**Danio rerio mttp Microsomal triglyceride transfer protein large subunit [A0A0R4IVV0]**

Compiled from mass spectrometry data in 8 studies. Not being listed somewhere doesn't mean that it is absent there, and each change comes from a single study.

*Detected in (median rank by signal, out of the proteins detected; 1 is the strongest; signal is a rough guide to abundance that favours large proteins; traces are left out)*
gut  rank 17 of 480 (1 study)
gastrointestinal tract  rank 160 of 1700 (1 study)
liver  rank 320 of 3000 (2 studies, 210 to 430)
larva  rank 870 of 3500 (2 studies, 220 to 1500)
embryo  rank 1600 of 7700 (1 study)
brain  rank 480 of 710 (1 study)

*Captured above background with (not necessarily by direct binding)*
BONCAT (DBCO-agarose click) pull-downs from whole zebrafish larvae | AHA-labeled (4 mM, 48 h) vs unlabeled control | quantified only in AHA 48 h (n=3)